## BOL1 – BolA-like protein 1, Saccharomyces cerevisiae

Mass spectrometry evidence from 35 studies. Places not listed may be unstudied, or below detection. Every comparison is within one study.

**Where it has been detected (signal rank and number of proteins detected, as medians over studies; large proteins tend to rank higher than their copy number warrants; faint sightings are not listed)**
- cultured cells	#1800 of 3400 (28 studies, middle half 1400 to 2200)

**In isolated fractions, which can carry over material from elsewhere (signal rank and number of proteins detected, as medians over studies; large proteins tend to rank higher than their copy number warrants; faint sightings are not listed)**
- cultured cells, mitochondria	#610 of 3500 (2 studies, 300 to 920)
- cultured cells, nucleus	#820 of 3300 (1 study)

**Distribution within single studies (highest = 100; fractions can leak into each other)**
- fractions of cultured cells: 30 kDa filter retentate 100, 50 kDa filter retentate 64, 100 kDa filter retentate 32
- fractions of cultured cells: 3,000 g pellet 100, 1,000 g pellet 72, 6,000 g pellet 22, cytosol 12, down to 24,000 g pellet 3

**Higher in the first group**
- whole cells of Saccharomyces cerevisiae strain BY4741 | oleate vs glucose as carbon source | 1.5-fold (n=4)
- haploid Saccharomyces cerevisiae cells grown in SCD medium | antimycin A vs no antimycin A, 20 h glucose starvation | 1.6-fold (n=4)

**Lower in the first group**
- soluble fraction of Saccharomyces cerevisiae cultures | 46 °C for 30 min vs 25 °C | 3.2-fold (n=3)
- Saccharomyces cerevisiae chemostat cultures at dilution rate 0.2 per hour | nitrogen limitation (C/N 30) vs carbon limitation | 2.2-fold (n=2)
- Saccharomyces cerevisiae chemostat cultures at dilution rate 0.2 per hour | nitrogen limitation (C/N 50) vs carbon limitation | 2.6-fold (n=2)
- Saccharomyces cerevisiae BY4741 cells | 2 h glycerol at 37°C vs glucose, wild type | 2.6-fold (n=4)
- haploid Saccharomyces cerevisiae cells grown in SCD medium | glucose starvation in SC medium for 20 h vs exponential growth in glucose medium | 1.8-fold (n=4)
- mitochondria isolated from Saccharomyces cerevisiae YPH499 cells | 37 °C vs 23 °C in wild type | 3.8-fold (n=4)